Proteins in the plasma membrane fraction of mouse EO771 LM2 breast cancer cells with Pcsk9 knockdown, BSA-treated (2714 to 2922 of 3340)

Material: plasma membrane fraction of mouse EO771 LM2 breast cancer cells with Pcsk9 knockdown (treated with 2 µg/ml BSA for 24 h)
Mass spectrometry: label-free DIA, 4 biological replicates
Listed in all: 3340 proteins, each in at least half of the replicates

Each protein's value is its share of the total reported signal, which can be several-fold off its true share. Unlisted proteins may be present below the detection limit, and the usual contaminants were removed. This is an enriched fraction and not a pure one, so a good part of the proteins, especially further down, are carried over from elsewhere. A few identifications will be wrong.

symbol	protein	abundance (ppm)	known_location
Kif15	Kinesin-like protein KIF15	25	cytoplasm and cytoskeleton
Mavs	Mitochondrial antiviral-signaling protein	25	mitochondrion and peroxisome
Ndel1	Nuclear distribution protein nudE-like 1	25	cytoplasm and cytoskeleton
Bysl	Bystin	25	cytoplasm and nucleus
Git2	ARF GTPase-activating protein GIT2	25	
Golt1b	Vesicle transport protein GOT1B	24	Golgi
Jmjd6	Bifunctional arginine demethylase and lysyl-hydroxylase JMJD6	24	nucleus and nucleoplasm
Prrc2a	Protein PRRC2A	24	cytoplasm and nucleus
Ube2h	Ubiquitin-conjugating enzyme E2 H	24	
Ech1	Delta(3,5)-Delta(2,4)-dienoyl-CoA isomerase, mitochondrial	24	mitochondrion and peroxisome
Uck2	Uridine-cytidine kinase 2	24	
Raver1	Ribonucleoprotein PTB-binding 1	24	nucleus and cytoplasm
Pds5a	Sister chromatid cohesion protein PDS5 homolog A	24	nucleus
Trim25	E3 ubiquitin/ISG15 ligase TRIM25	24	cytoplasm and stress granule
Lactb2	Endoribonuclease LACTB2	24	mitochondrion
Cln3	Battenin	24	lysosome and late endosome
Spr	Sepiapterin reductase	24	cytoplasm
Tor1aip2	Torsin-1A-interacting protein 2	24	endoplasmic reticulum and nucleus
Ipo13	Importin-13	24	cytoplasm and nucleus
Zwint	Outer kinetochore KNL1 complex subunit ZWINT	24	nucleus and chromosome
Snrpd1	Small nuclear ribonucleoprotein Sm D1	24	cytoplasm and cytosol
Krt8	Keratin, type II cytoskeletal 8	24	cytoplasm and nucleus
Tigar	Fructose-2,6-bisphosphatase TIGAR	24	cytoplasm and nucleus
Ilf2	Interleukin enhancer-binding factor 2	24	nucleus and nucleolus
Exosc10	Exosome complex component 10	24	cytoplasm and nucleus
Gpr107	Protein GPR107	24	cell membrane and Golgi
Nid1	Nidogen-1	24	secreted and extracellular space
Znrf1	E3 ubiquitin-protein ligase ZNRF1	24	endosome and lysosome
Mpdz	Multiple PDZ domain protein	24	cell membrane and apical cell membrane
Zfyve27	Protrudin	24	recycling endosome membrane and endoplasmic reticulum
Hbegf	Proheparin-binding EGF-like growth factor	24	secreted and extracellular space
Traf2	TNF receptor-associated factor 2	24	cytoplasm
Myo10	Unconventional myosin-X	24	cytoplasm and cytosol
Slc25a11	Mitochondrial 2-oxoglutarate/malate carrier protein	23	mitochondrion
Prnp	Major prion protein	23	cell membrane and Golgi
Rnf24	RING finger protein 24	23	Golgi
Cdc23	Cell division cycle protein 23 homolog	23	
Htra2	Serine protease HTRA2, mitochondrial	23	mitochondrion
Sf3b2	Splicing factor 3B subunit 2	23	nucleus
Hadh	Hydroxyacyl-coenzyme A dehydrogenase, mitochondrial	23	mitochondrion and nucleus
Hspbp1	Hsp70-binding protein 1	23	
Sumf1	Formylglycine-generating enzyme	23	endoplasmic reticulum
Pmpcb	Mitochondrial-processing peptidase subunit beta	23	mitochondrion
Tspo	Translocator protein	23	mitochondrion and membrane
Spout1	28S rRNA (uridine-N(3))-methyltransferase	23	cytoplasm and cytoskeleton
Ythdf2	YTH domain-containing family protein 2	23	cytoplasm and cytosol
Antxr2	Anthrax toxin receptor 2	23	membrane
Gins4	DNA replication complex GINS protein SLD5	23	nucleus and chromosome
Riox2	Ribosomal oxygenase 2	23	nucleus and nucleolus
Txlna	Alpha-taxilin	23	
Ajuba	LIM domain-containing protein ajuba	23	cytoplasm and cytoskeleton
Cog7	Conserved oligomeric Golgi complex subunit 7	23	Golgi
Fam162a	Protein FAM162A	23	mitochondrion
Chchd6	MICOS complex subunit Mic25	23	mitochondrion
Ndufa10	NADH dehydrogenase [ubiquinone] 1 alpha subcomplex subunit 10, mitochondrial	23	mitochondrion
Slc45a4	Solute carrier family 45 member 4	23	membrane
Mboat7	Membrane-bound acylglycerophosphatidylinositol O-acyltransferase MBOAT7	23	endoplasmic reticulum
Cit	Citron Rho-interacting kinase	23	cytoplasm
Sumo1	Small ubiquitin-related modifier 1	23	nucleus and cytoplasm
Nfic	Nuclear factor 1 C-type	23	nucleus
Tbcel	Tubulin-specific chaperone cofactor E-like protein	23	cytoplasm and cytoskeleton
Kctd17	Potassium channel tetramerisation domain-containing 17	23	
Ston1	Stonin-1	23	cytoplasm and membrane
Kcnab2	Voltage-gated potassium channel subunit beta-2	23	cytoplasm and membrane
Pld2	Phospholipase D2	23	cell membrane
Slc22a4	Solute carrier family 22 member 4	22	apical cell membrane and mitochondrion
Frk	Tyrosine-protein kinase FRK	22	cytoplasm and nucleus
Dtymk	Thymidylate kinase	22	
Kdm1a	Lysine-specific histone demethylase 1A	22	nucleus and chromosome
Ralgapb	Ral GTPase-activating protein subunit beta	22	
Dnajc8	DnaJ homolog subfamily C member 8	22	nucleus
Unc5a	Netrin receptor UNC5A	22	cell membrane and membrane raft
Alg2	Alpha-1,3/1,6-mannosyltransferase ALG2	22	endoplasmic reticulum
Pold2	DNA polymerase delta subunit 2	22	nucleus
Nub1	NEDD8 ultimate buster 1	22	nucleus
Lamb2	Laminin subunit beta-2	22	secreted and extracellular space
Fkbp9	Peptidyl-prolyl cis-trans isomerase FKBP9	22	endoplasmic reticulum
Dock9	Dedicator of cytokinesis protein 9	22	endomembrane system
Pea15	Astrocytic phosphoprotein PEA-15	22	cytoplasm
Limd2	LIM domain-containing protein 2	22	cytoplasm and nucleus
Lzts2	Leucine zipper putative tumor suppressor 2	22	cytoplasm and cytoskeleton
Hdgfl2	Hepatoma-derived growth factor-related protein 2	22	cytoplasm and nucleus
Psme4	Proteasome activator complex subunit 4	22	cytoplasm and cytosol
Trip6	Thyroid receptor-interacting protein 6	22	cytoplasm and cytoskeleton
Vma22	Vacuolar ATPase assembly protein VMA22	22	endosome and lysosome
Synj2bp	Synaptojanin-2-binding protein	22	mitochondrion and cytoplasm
Abl2	Tyrosine-protein kinase ABL2	22	cytoplasm and cytoskeleton
Stk38l	Serine/threonine-protein kinase 38-like	22	cytoplasm and cytoskeleton
Stk11ip	Serine/threonine-protein kinase 11-interacting protein	22	cytoplasm
Ppp1r14b	Protein phosphatase 1 regulatory subunit 14B	22	cytoplasm
Nisch	Nischarin	22	cell membrane and cytoplasm
Slmap	Sarcolemmal membrane-associated protein	22	cell membrane and sarcolemma
Cog1	Conserved oligomeric Golgi complex subunit 1	22	Golgi
Bltp1	Bridge-like lipid transfer protein family member 1	22	cell membrane and endoplasmic reticulum
Gpsm1	G-protein-signaling modulator 1	22	cytoplasm and cytosol
Lsm8	U6 snRNA-associated Sm-like protein LSm8	22	nucleus
Kntc1	Kinetochore-associated protein 1	22	cytoplasm and nucleus
Dhx30	ATP-dependent RNA helicase DHX30	22	cytoplasm and mitochondrion
Ufl1	E3 UFM1-protein ligase 1	22	endoplasmic reticulum and cytoplasm
Bccip	BRCA2 and CDKN1A-interacting protein	22	nucleus and cytoplasm
Pecr	Peroxisomal trans-2-enoyl-CoA reductase	22	peroxisome
Pc	Pyruvate carboxylase, mitochondrial	22	mitochondrion
Setd3	Actin-histidine N-methyltransferase	21	cytoplasm and nucleus
Slc15a4	Solute carrier family 15 member 4	21	lysosome and endosome membrane
Rilpl2	RILP-like protein 2	21	cytoplasm and cytosol
Strip1	Striatin-interacting protein 1	21	cytoplasm
Ndufa13	NADH dehydrogenase [ubiquinone] 1 alpha subcomplex subunit 13	21	mitochondrion and nucleus
Glipr1	Glioma pathogenesis-related protein 1	21	membrane
Trpc4ap	Short transient receptor potential channel 4-associated protein	21	cytoplasm and perinuclear region
Actr1b	Beta-centractin	21	cytoplasm and cytoskeleton
Atxn2	Ataxin-2	21	cytoplasm
Me1	NADP-dependent malic enzyme	21	cytoplasm
Arhgef12	Rho guanine nucleotide exchange factor 12	21	cytoplasm and membrane
Znf622	Cytoplasmic 60S subunit biogenesis factor ZNF622	21	cytoplasm and nucleus
Tmem127	Transmembrane protein 127	21	cell membrane and cytoplasm
Pald1	Paladin	21	cytoplasm and cytosol
Echs1	Enoyl-CoA hydratase, mitochondrial	21	mitochondrion
Tsfm	Elongation factor Ts, mitochondrial	21	mitochondrion
Arfgef2	Brefeldin A-inhibited guanine nucleotide-exchange protein 2	21	cytoplasm and membrane
Gjc1	Gap junction gamma-1 protein	21	cell membrane and cell junction
Lrrk2	Leucine-rich repeat serine/threonine-protein kinase 2	21	cytoplasmic vesicle and perikaryon
Sgpp1	Sphingosine-1-phosphate phosphatase 1	21	endoplasmic reticulum and cell membrane
Lonp2	Lon protease homolog 2, peroxisomal	21	peroxisome
Ankzf1	tRNA endonuclease ANKZF1	21	cytoplasm
Cyc1	Cytochrome c1, heme protein, mitochondrial	21	mitochondrion
Cog5	Conserved oligomeric Golgi complex subunit 5	21	cytoplasm and cytosol
Mcmbp	Mini-chromosome maintenance complex-binding protein	21	nucleus
Fmr1	Fragile X messenger ribonucleoprotein 1	20	cytoplasm and cytoplasmic ribonucleoprotein granule
Ncdn	Neurochondrin	20	cytoplasm and cytosol
Dnajc10	DnaJ homolog subfamily C member 10	20	endoplasmic reticulum
Sdhc	Succinate dehydrogenase cytochrome b560 subunit, mitochondrial	20	mitochondrion
Rfc4	Replication factor C subunit 4	20	nucleus
Clcc1	Chloride channel CLIC-like protein 1	20	endoplasmic reticulum
Sf3b1	Splicing factor 3B subunit 1	20	nucleus
Slc5a6	Sodium-dependent multivitamin transporter	20	cell membrane and apical cell membrane
Fnta	Protein farnesyltransferase/geranylgeranyltransferase type-1 subunit alpha	20	
Rcbtb2	RCC1 and BTB domain-containing protein 2	20	cytoplasmic vesicle and secretory vesicle
Gfm1	Elongation factor G, mitochondrial	20	mitochondrion
Maoa	Amine oxidase [flavin-containing] A	20	mitochondrion
Babam2	BRISC and BRCA1-A complex member 2	20	cytoplasm and nucleus
Arl13b	ADP-ribosylation factor-like protein 13B	20	cell projection and cilium membrane
Epn3	Epsin-3	20	cytoplasm and cell cortex
Ddx27	Probable ATP-dependent RNA helicase DDX27	20	nucleus and nucleolus
Eri1	3'-5' exoribonuclease 1	20	cytoplasm and nucleus
Tpr	Nucleoprotein TPR	20	nucleus and nuclear pore complex
Pex13	Peroxisomal membrane protein PEX13	20	peroxisome
Lpgat1	Acyl-CoA:lysophosphatidylglycerol acyltransferase 1	20	endoplasmic reticulum
Tgfbr1	TGF-beta receptor type-1	20	cell membrane and cell junction
Nop16	Nucleolar protein 16	20	nucleus and nucleolus
Pelp1	Proline-, glutamic acid- and leucine-rich protein 1	20	nucleus and nucleolus
Gmppb	Mannose-1-phosphate guanylyltransferase catalytic subunit beta	20	cytoplasm
Dsp	Desmoplakin	20	cell junction and desmosome
Zc3hc1	Zinc finger C3HC-type protein 1	20	nucleus
Inpp5a	Inositol polyphosphate-5-phosphatase A	20	cell membrane and cell projection
Snw1	SNW domain-containing protein 1	20	nucleus
H6pd	GDH/6PGL endoplasmic bifunctional protein	20	endoplasmic reticulum
Bcr	Breakpoint cluster region protein	20	postsynaptic density and cell projection
Kif14	Kinesin-like protein KIF14	20	nucleus and cytoplasm
Dlg4	Disks large homolog 4	20	cell membrane and postsynaptic density
Elac2	Zinc phosphodiesterase ELAC protein 2	19	mitochondrion and nucleus
Mospd2	Motile sperm domain-containing protein 2	19	endoplasmic reticulum
Pcnp	PEST proteolytic signal-containing nuclear protein	19	nucleus
Ano10	Anoctamin-10	19	cell membrane
Abcd4	Lysosomal cobalamin transporter ABCD4	19	endoplasmic reticulum and lysosome
Ranbp10	Ran-binding protein 10	19	cytoplasm and nucleus
Pdcd2	Programmed cell death protein 2	19	nucleus
Mtx2	Metaxin-2	19	mitochondrion
Npr2	Atrial natriuretic peptide receptor 2	19	cell membrane
Ltn1	E3 ubiquitin-protein ligase listerin	19	cytoplasm and cytosol
Ugt1a7	UDP-glucuronosyltransferase 1A7	19	endoplasmic reticulum
Gclc	Glutamate--cysteine ligase catalytic subunit	19	
Pik3r4	Phosphoinositide 3-kinase regulatory subunit 4	19	late endosome and cytoplasmic vesicle
Plekhn1	Probable pleckstrin homology domain-containing family N member 1	19	cell membrane and mitochondrion
Lmtk2	Serine/threonine-protein kinase LMTK2	19	membrane
Pex19	Peroxisomal biogenesis factor 19	19	cytoplasm and peroxisome
Vps45	Vacuolar protein sorting-associated protein 45	19	Golgi and endosome membrane
Plcg1	1-phosphatidylinositol 4,5-bisphosphate phosphodiesterase gamma-1	19	cell projection and lamellipodium
Ubac2	Ubiquitin-associated domain-containing protein 2	19	endoplasmic reticulum
Tbl2	Transducin beta-like protein 2	19	
Tinagl1	Tubulointerstitial nephritis antigen-like	19	secreted
Rcn3	Reticulocalbin-3	19	endoplasmic reticulum
Sdf2l1	Stromal cell-derived factor 2-like protein 1	19	endoplasmic reticulum
Exosc2	Exosome complex component RRP4	19	cytoplasm and nucleus
Denr	Density-regulated protein	19	cytoplasm
Gphn	Gephyrin	19	postsynaptic cell membrane and cell membrane
Lrrc8c	Volume-regulated anion channel subunit LRRC8C	19	cell membrane and endoplasmic reticulum
Nup85	Nuclear pore complex protein Nup85	19	nucleus and nuclear pore complex
Ccdc167	Coiled-coil domain-containing protein 167	19	membrane
Lama5	Laminin subunit alpha-5	19	secreted and extracellular space
Tango6	Transport and Golgi organization protein 6 homolog	18	membrane
Pdha1	Pyruvate dehydrogenase E1 component subunit alpha, somatic form, mitochondrial	18	mitochondrion
Gstt1	Glutathione S-transferase theta-1	18	cytoplasm and nucleus
Hmgcs1	Hydroxymethylglutaryl-CoA synthase, cytoplasmic	18	cytoplasm
Ccna2	Cyclin-A2	18	nucleus and cytoplasm
Ubxn7	UBX domain-containing protein 7	18	nucleus
Ndufs2	NADH dehydrogenase [ubiquinone] iron-sulfur protein 2, mitochondrial	18	mitochondrion
Rad50	DNA repair protein RAD50	18	nucleus and chromosome
Dcakd	Dephospho-CoA kinase domain-containing protein	18	
Prpf3	U4/U6 small nuclear ribonucleoprotein Prp3	18	nucleus
Disp2	Protein dispatched homolog 2	18	membrane
Hagh	Hydroxyacylglutathione hydrolase, mitochondrial	18	mitochondrion and cytoplasm
Slc9a8	Sodium/hydrogen exchanger 8	18	Golgi and endosome
Keap1	Kelch-like ECH-associated protein 1	18	cytoplasm and nucleus
Arhgap18	Rho GTPase-activating protein 18	18	cytoplasm
Tmem214	Transmembrane protein 214	18	endoplasmic reticulum
Anapc1	Anaphase-promoting complex subunit 1	18	
Ppp2cb	Serine/threonine-protein phosphatase 2A catalytic subunit beta isoform	18	cytoplasm and nucleus
Abhd12	Lysophosphatidylserine lipase ABHD12	18	endoplasmic reticulum and mitochondrion
Dnajc9	DnaJ homolog subfamily C member 9	18	nucleus and cytoplasm